Bacteroides thetaiotaomicron BT_4138, Putative aminotransferase

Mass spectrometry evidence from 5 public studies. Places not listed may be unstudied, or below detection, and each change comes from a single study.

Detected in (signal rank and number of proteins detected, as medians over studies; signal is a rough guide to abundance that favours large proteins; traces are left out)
• cultured cells (Bacteroides thetaiotaomicron with Agathobacter rectalis); #510 of 2000 (1 study)
• cultured cells; #810 of 1900 (4 studies, 520 to 1200)

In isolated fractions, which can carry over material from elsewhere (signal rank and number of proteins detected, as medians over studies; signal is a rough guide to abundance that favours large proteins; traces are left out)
• cultured cells, membranes; #960 of 3200 (1 study)

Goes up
• BT1221 (G6PDH) deletion vs wild type, in whole cells of Bacteroides thetaiotaomicron VPI-5482: 1.7x (n=6)